Rhizobium favelukesii argC – N-acetyl-gamma-glutamyl-phosphate reductase [W6R7M1]

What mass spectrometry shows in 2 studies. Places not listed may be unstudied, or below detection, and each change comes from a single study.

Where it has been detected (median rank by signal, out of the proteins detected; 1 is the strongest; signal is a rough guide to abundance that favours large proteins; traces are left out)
* cultured cells: no. 760 of 3300 (1 study)

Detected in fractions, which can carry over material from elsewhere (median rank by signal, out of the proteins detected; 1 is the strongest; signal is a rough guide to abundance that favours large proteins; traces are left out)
* cultured cells, membranes: no. 220 of 2800 (1 study)
* cultured cells, cytosol: no. 260 of 1800 (1 study)